# Proteome of unmodified human HEK293T cells (rows 1–347 of 3818)

HEK293T cells are a human embryonic kidney-derived line that carries the SV40 large T antigen and is widely used for protein production. These unmodified cells, grown in serum-containing medium, served as the parental control for lines engineered to overexpress the immune co-stimulatory ligands CD80, OX40L or PD-L1. Whole-cell lysates were digested and measured by label-free mass spectrometry.

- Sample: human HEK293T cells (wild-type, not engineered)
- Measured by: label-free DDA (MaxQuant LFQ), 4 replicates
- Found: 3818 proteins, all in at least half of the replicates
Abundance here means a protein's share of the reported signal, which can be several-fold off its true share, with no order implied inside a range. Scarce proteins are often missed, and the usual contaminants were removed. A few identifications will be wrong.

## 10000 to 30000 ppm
gene	protein
ACTG1	Actin, cytoplasmic 2
EEF1A1/EEF1A1P5	Elongation factor 1-alpha 1
ENO1	Alpha-enolase
GAPDH	Glyceraldehyde-3-phosphate dehydrogenase
H2BC21	Histone H2B type 2-E
HSP90AA1	Heat shock protein HSP 90-alpha
HSPA1B/HSPA1A	Heat shock 70 kDa protein 1B
HSPA8	Heat shock cognate 71 kDa protein
PKM	Pyruvate kinase PKM
TUBA1B	Tubulin alpha-1B chain
TUBB4B	Tubulin beta-4B chain

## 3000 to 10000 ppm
gene	name
ALDOA	Fructose-bisphosphate aldolase A
ATP5F1A	ATP synthase F(1) complex subunit alpha, mitochondrial
ATP5F1B	ATP synthase F(1) complex subunit beta, mitochondrial
CFL1	Cofilin-1
CKB	Creatine kinase B-type
CLTC	Clathrin heavy chain 1
EEF2	Elongation factor 2
EIF5A/EIF5AL1	Eukaryotic translation initiation factor 5A-1
FASN	Fatty acid synthase
H2AC14/H2AC12/H2AC11/…	Histone H2A type 1-J
HNRNPA1	Heterogeneous nuclear ribonucleoprotein A1
HNRNPA2B1	Heterogeneous nuclear ribonucleoproteins A2/B1
HNRNPC	Heterogeneous nuclear ribonucleoproteins C1/C2
HNRNPH1	Heterogeneous nuclear ribonucleoprotein H
HNRNPK	Heterogeneous nuclear ribonucleoprotein K
HNRNPU	Heterogeneous nuclear ribonucleoprotein U
HSP90AB1	Heat shock protein HSP 90-beta
HSPD1	60 kDa heat shock protein, mitochondrial
LDHA	L-lactate dehydrogenase A chain
LDHB	L-lactate dehydrogenase B chain
NCL	Nucleolin
NME2	Nucleoside diphosphate kinase B
NPM1	Nucleophosmin
PARP1	Poly [ADP-ribose] polymerase 1
PFN1	Profilin-1
PGK1	Phosphoglycerate kinase 1
PPIA	Peptidyl-prolyl cis-trans isomerase A
PRDX1	Peroxiredoxin-1
PRKDC	DNA-dependent protein kinase catalytic subunit
RAN	GTP-binding nuclear protein Ran
RPL4	Large ribosomal subunit protein uL4
TPI1	Triosephosphate isomerase
TUBB	Tubulin beta chain
UBA1	Ubiquitin-like modifier-activating enzyme 1
VIM	Vimentin
YWHAE	14-3-3 protein epsilon

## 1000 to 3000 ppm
gene	description
ACLY	ATP-citrate synthase
ACTA1/ACTC1/ACTA2/…	Actin, alpha skeletal muscle
ACTN4	Alpha-actinin-4
AHCY	Adenosylhomocysteinase
AKR1B1	Aldo-keto reductase family 1 member B1
ALDH18A1	Delta-1-pyrroline-5-carboxylate synthase
ANXA6	Annexin A6
ATIC	Bifunctional purine biosynthesis protein ATIC
C1QBP	Complement component 1 Q subcomponent-binding protein, mitochondrial
CAD	Multifunctional protein CAD
CALM2	Calmodulin
CALR	Calreticulin
CAND1	Cullin-associated NEDD8-dissociated protein 1
CANX	Calnexin
CCT2	T-complex protein 1 subunit beta
CCT3	T-complex protein 1 subunit gamma
CCT4	T-complex protein 1 subunit delta
CCT5	T-complex protein 1 subunit epsilon
CCT6A	T-complex protein 1 subunit zeta
CCT7	T-complex protein 1 subunit eta
CCT8	T-complex protein 1 subunit theta
DDX17	Probable ATP-dependent RNA helicase DDX17
DDX39B	Spliceosome RNA helicase DDX39B
DDX3X	ATP-dependent RNA helicase DDX3X
DDX5	Probable ATP-dependent RNA helicase DDX5
DHX9	ATP-dependent RNA helicase A
DYNC1H1	Cytoplasmic dynein 1 heavy chain 1
EEF1B2	Elongation factor 1-beta
EEF1G	Elongation factor 1-gamma
EIF3A	Eukaryotic translation initiation factor 3 subunit A
EIF4A1	Eukaryotic initiation factor 4A-I
EPRS1	Bifunctional glutamate/proline--tRNA ligase
FKBP4	Peptidyl-prolyl cis-trans isomerase FKBP4
FLNA	Filamin-A
GANAB	Neutral alpha-glucosidase AB
GART	Trifunctional purine biosynthetic protein adenosine-3
GDI2	Rab GDP dissociation inhibitor beta
GLO1	Lactoylglutathione lyase
GPI	Glucose-6-phosphate isomerase
GSTP1	Glutathione S-transferase P
H2BC4/H2BC14/H2BC15/…	Histone H2B type 1-C/E/F/G/I
H4C1	Histone H4
HMGB1/HMGB1P1	High mobility group protein B1
HNRNPA3	Heterogeneous nuclear ribonucleoprotein A3
HNRNPAB	Heterogeneous nuclear ribonucleoprotein A/B
HNRNPD	Heterogeneous nuclear ribonucleoprotein D0
HNRNPL	Heterogeneous nuclear ribonucleoprotein L
HNRNPM	Heterogeneous nuclear ribonucleoprotein M
HNRNPR	Heterogeneous nuclear ribonucleoprotein R
HSP90B1	Endoplasmin
HSPA4	Heat shock 70 kDa protein 4
HSPA5	Endoplasmic reticulum chaperone BiP
HSPA9	Stress-70 protein, mitochondrial
HSPE1	10 kDa heat shock protein, mitochondrial
IARS1	Isoleucine--tRNA ligase, cytoplasmic
IGF2BP1	Insulin-like growth factor 2 mRNA-binding protein 1
ILF3	Interleukin enhancer-binding factor 3
IMPDH2	Inosine-5'-monophosphate dehydrogenase 2
KHSRP	Far upstream element-binding protein 2
KPNB1	Importin subunit beta-1
LMNB1	Lamin-B1
LRPPRC	Leucine-rich PPR motif-containing protein, mitochondrial
MATR3	Matrin-3
MDH2	Malate dehydrogenase, mitochondrial
MIF	Macrophage migration inhibitory factor
MSN	Moesin
MTHFD1	C-1-tetrahydrofolate synthase, cytoplasmic
MYH10	Myosin-10
MYH9	Myosin-9
NACA	Nascent polypeptide-associated complex subunit alpha
NASP	Nuclear autoantigenic sperm protein
NONO	Non-POU domain-containing octamer-binding protein
NPEPPS	Puromycin-sensitive aminopeptidase
OAT	Ornithine aminotransferase, mitochondrial
P4HB	Protein disulfide-isomerase
PA2G4	Proliferation-associated protein 2G4
PABPC1/PABPC3	Polyadenylate-binding protein 1
PAICS	Bifunctional phosphoribosylaminoimidazole carboxylase/phosphoribosylaminoimidazole succinocarboxamide synthetase
PARK7	Parkinson disease protein 7
PCBP2	Poly(rC)-binding protein 2
PCNA	Proliferating cell nuclear antigen
PDCD6IP	Programmed cell death 6-interacting protein
PDIA3	Protein disulfide-isomerase A3
PDIA4	Protein disulfide-isomerase A4
PDIA6	Protein disulfide-isomerase A6
PEBP1	Phosphatidylethanolamine-binding protein 1
PGAM1	Phosphoglycerate mutase 1
PHB1	Prohibitin 1
PHB2	Prohibitin-2
PHGDH	D-3-phosphoglycerate dehydrogenase
PLS3	Plastin-3
PPA1	Inorganic pyrophosphatase
PRDX2	Peroxiredoxin-2
PRDX3	Thioredoxin-dependent peroxide reductase, mitochondrial
PRDX6	Peroxiredoxin-6
PRPF19	Pre-mRNA-processing factor 19
PRPF8	Pre-mRNA-processing-splicing factor 8
PTBP1	Polypyrimidine tract-binding protein 1
PTGES3	Prostaglandin E synthase 3
PTMA	Prothymosin alpha
PYGL	Glycogen phosphorylase, liver form
RACK1	Small ribosomal subunit protein RACK1
RANBP1	Ran-specific GTPase-activating protein
RBBP7	Histone-binding protein RBBP7
RBMX	RNA-binding motif protein, X chromosome
RPL10A	Large ribosomal subunit protein uL1
RPL12	Large ribosomal subunit protein uL11
RPL13	Large ribosomal subunit protein eL13
RPL15	Large ribosomal subunit protein eL15
RPL17	Large ribosomal subunit protein uL22
RPL18	Large ribosomal subunit protein eL18
RPL3	Large ribosomal subunit protein uL3
RPL6	Large ribosomal subunit protein eL6
RPL7	Large ribosomal subunit protein uL30
RPL7A	Large ribosomal subunit protein eL8
RPL9	Large ribosomal subunit protein uL6
RPLP0	Large ribosomal subunit protein uL10
RPLP2	Large ribosomal subunit protein P2
RPS11	Small ribosomal subunit protein uS17
RPS16	Small ribosomal subunit protein uS9
RPS19	Small ribosomal subunit protein eS19
RPS2	Small ribosomal subunit protein uS5
RPS3	Small ribosomal subunit protein uS3
RPS3A	Small ribosomal subunit protein eS1
RPS4X	Small ribosomal subunit protein eS4, X isoform
RPS7	Small ribosomal subunit protein eS7
RPS8	Small ribosomal subunit protein eS8
RPS9	Small ribosomal subunit protein uS4
RPSA	Small ribosomal subunit protein uS2
RUVBL1	RuvB-like 1
SERBP1	SERPINE1 mRNA-binding protein 1
SET	Protein SET
SF3B3	Splicing factor 3B subunit 3
SFPQ	Splicing factor, proline- and glutamine-rich
SHMT2	Serine hydroxymethyltransferase, mitochondrial
SLC25A5	ADP/ATP translocase 2
SND1	Staphylococcal nuclease domain-containing protein 1
SNRNP200	U5 small nuclear ribonucleoprotein 200 kDa helicase
SOD1	Superoxide dismutase [Cu-Zn]
SRSF3	Serine/arginine-rich splicing factor 3
SSB	Lupus La protein
ST13/ST13P5	Hsc70-interacting protein
STIP1	Stress-induced-phosphoprotein 1
STMN1	Stathmin
SUPT16H	FACT complex subunit SPT16
TCP1	T-complex protein 1 subunit alpha
TKT	Transketolase
TLN1	Talin-1
TPM3	Tropomyosin alpha-3 chain
TRAP1	Heat shock protein 75 kDa, mitochondrial
TRIM28	Transcription intermediary factor 1-beta
TUFM	Elongation factor Tu, mitochondrial
TXN	Thioredoxin
UCHL1	Ubiquitin carboxyl-terminal hydrolase isozyme L1
VCP	Transitional endoplasmic reticulum ATPase
VDAC1	Non-selective voltage-gated ion channel VDAC1
VDAC2	Non-selective voltage-gated ion channel VDAC2
XRCC5	X-ray repair cross-complementing protein 5
XRCC6	X-ray repair cross-complementing protein 6
YARS1	Tyrosine--tRNA ligase, cytoplasmic
YWHAZ	14-3-3 protein zeta/delta

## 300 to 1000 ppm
symbol	protein
AARS1	Alanine--tRNA ligase, cytoplasmic
ACAT1	Acetyl-CoA acetyltransferase, mitochondrial
AIFM1	Apoptosis-inducing factor 1, mitochondrial
AK2	Adenylate kinase 2, mitochondrial
AMOT	Angiomotin
ANP32A	Acidic leucine-rich nuclear phosphoprotein 32 family member A
ANXA2/ANXA2P2	Annexin A2
ANXA5	Annexin A5
ARF1	ADP-ribosylation factor 1
ARHGDIA	Rho GDP-dissociation inhibitor 1
ASNS	Asparagine synthetase [glutamine-hydrolyzing]
ATP1A1	Sodium/potassium-transporting ATPase subunit alpha-1
BANF1	Barrier-to-autointegration factor
CA2	Carbonic anhydrase 2
CACYBP	Calcyclin-binding protein
CBS	Cystathionine beta-synthase
CKMT1A	Creatine kinase U-type, mitochondrial
CLIC1	Chloride intracellular channel protein 1
COPA	Coatomer subunit alpha
CS	Citrate synthase, mitochondrial
CSE1L	Exportin-2
CTPS1	CTP synthase 1
DARS1	Aspartate--tRNA ligase, cytoplasmic
DDB1	DNA damage-binding protein 1
DDT/DDTL	D-dopachrome decarboxylase
DDX1	ATP-dependent RNA helicase DDX1
DDX21	Nucleolar RNA helicase 2
DHX15	ATP-dependent RNA helicase DHX15
DLD	Dihydrolipoyl dehydrogenase, mitochondrial
EEF1D	Elongation factor 1-delta
EFTUD2	116 kDa U5 small nuclear ribonucleoprotein component
EIF2S3/EIF2S3B	Eukaryotic translation initiation factor 2 subunit 3
EIF3C/EIF3CL	Eukaryotic translation initiation factor 3 subunit C
EIF4A3	Eukaryotic initiation factor 4A-III
EIF4G1	Eukaryotic translation initiation factor 4 gamma 1
EIF4H	Eukaryotic translation initiation factor 4H
ETFB	Electron transfer flavoprotein subunit beta
EZR	Ezrin
FLNB	Filamin-B
FUS	RNA-binding protein FUS
G3BP1	Ras GTPase-activating protein-binding protein 1
GARS1	Glycine--tRNA ligase
GMPS	GMP synthase [glutamine-hydrolyzing]
H2AZ2/H2AZ1	Histone H2A.V
HDGF	Hepatoma-derived growth factor
HDLBP	Vigilin
HINT1	Adenosine 5'-monophosphoramidase HINT1
HMGB2	High mobility group protein B2
HNRNPA0	Heterogeneous nuclear ribonucleoprotein A0
HNRNPDL	Heterogeneous nuclear ribonucleoprotein D-like
HNRNPF	Heterogeneous nuclear ribonucleoprotein F
HPRT1	Hypoxanthine-guanine phosphoribosyltransferase
HSP90AB2P	Putative heat shock protein HSP 90-beta 2
HSPH1	Heat shock protein 105 kDa
HUWE1	E3 ubiquitin-protein ligase HUWE1
ILF2	Interleukin enhancer-binding factor 2
IMMT	MICOS complex subunit MIC60
IPO5	Importin-5
IQGAP1	Ras GTPase-activating-like protein IQGAP1
KHDRBS1	KH domain-containing, RNA-binding, signal transduction-associated protein 1
LARS1	Leucine--tRNA ligase, cytoplasmic
LRRC59	Leucine-rich repeat-containing protein 59
LTA4H	Leukotriene A-4 hydrolase
MAP4	Microtubule-associated protein 4
MARCKS	Myristoylated alanine-rich C-kinase substrate
MARS1	Methionine--tRNA ligase, cytoplasmic
MCM2	DNA replication licensing factor MCM2
MCM4	DNA replication licensing factor MCM4
MCM6	DNA replication licensing factor MCM6
MCM7	DNA replication licensing factor MCM7
MDH1	Malate dehydrogenase, cytoplasmic
MYL6	Myosin light polypeptide 6
NUDC	Nuclear migration protein nudC
PCBP1	Poly(rC)-binding protein 1
PFAS	Phosphoribosylformylglycinamidine synthase
PGD	6-phosphogluconate dehydrogenase, decarboxylating
PPIB	Peptidyl-prolyl cis-trans isomerase B
PPP1CA	Serine/threonine-protein phosphatase PP1-alpha catalytic subunit
PPP2R1A	Serine/threonine-protein phosphatase 2A 65 kDa regulatory subunit A alpha isoform
PRDX4	Peroxiredoxin-4
PRPS1	Ribose-phosphate pyrophosphokinase 1
PSAT1	Phosphoserine aminotransferase
PSMA1	Proteasome subunit alpha type-1
PSMA5	Proteasome subunit alpha type-5
PSMA6	Proteasome subunit alpha type-6
PSMA7	Proteasome subunit alpha type-7
PSMD11	26S proteasome non-ATPase regulatory subunit 11
PSMD2	26S proteasome non-ATPase regulatory subunit 2
RARS1	Arginine--tRNA ligase, cytoplasmic
RBBP4	Histone-binding protein RBBP4
RCC1	Regulator of chromosome condensation
RCC2	Protein RCC2
RPA1	Replication protein A 70 kDa DNA-binding subunit
RPL10	Large ribosomal subunit protein uL16
RPL11	Large ribosomal subunit protein uL5
RPL18A	Large ribosomal subunit protein eL20
RPL22	Large ribosomal subunit protein eL22
RPL23A	Large ribosomal subunit protein uL23
RPL27	Large ribosomal subunit protein eL27
RPL27A	Large ribosomal subunit protein uL15
RPL30	Large ribosomal subunit protein eL30
RPL35A	Large ribosomal subunit protein eL33
RPL5	Large ribosomal subunit protein uL18
RPL8	Large ribosomal subunit protein uL2
RPN1	Dolichyl-diphosphooligosaccharide--protein glycosyltransferase subunit 1
RPS10-NUDT3	Small ribosomal subunit protein eS10
RPS12	Small ribosomal subunit protein eS12
RPS13	Small ribosomal subunit protein uS15
RPS14	Small ribosomal subunit protein uS11
RPS15A	Small ribosomal subunit protein uS8
RPS17	Small ribosomal subunit protein eS17
RPS18	Small ribosomal subunit protein uS13
RPS20	Small ribosomal subunit protein uS10
RPS25	Small ribosomal subunit protein eS25
RPS27A	Ubiquitin-ribosomal protein eS31 fusion protein
RPS5	Small ribosomal subunit protein uS7
RPS6	Small ribosomal subunit protein eS6
RTCB	RNA-splicing ligase RtcB homolog
RUVBL2	RuvB-like 2
SARS1	Serine--tRNA ligase, cytoplasmic
SF3B1	Splicing factor 3B subunit 1
SPTAN1	Spectrin alpha chain, non-erythrocytic 1
SRRM2	Serine/arginine repetitive matrix protein 2
SRSF1	Serine/arginine-rich splicing factor 1
SRSF7	Serine/arginine-rich splicing factor 7
SSRP1	FACT complex subunit SSRP1
STRAP	Serine-threonine kinase receptor-associated protein
SUMO2	Small ubiquitin-related modifier 2
SYNCRIP	Heterogeneous nuclear ribonucleoprotein Q
TALDO1	Transaldolase
TBCA	Tubulin-specific chaperone A
TMPO	Lamina-associated polypeptide 2, isoform alpha
TPR	Nucleoprotein TPR
U2AF2	Splicing factor U2AF 65 kDa subunit
UQCRC1	Cytochrome b-c1 complex subunit 1, mitochondrial
XPO1	Exportin-1
YBX1	Y-box-binding protein 1
YWHAG	14-3-3 protein gamma
YWHAQ	14-3-3 protein theta

Cytoskeletal proteins (actin, tubulins), glycolytic enzymes (GAPDH, enolase, pyruvate kinase, aldolase) and chaperones of the HSP90, HSP70 and chaperonin families lead the list, with many hnRNP RNA-binding proteins close behind. Creatine kinase B and vimentin rank high, which fits the neuronal-like features of this line.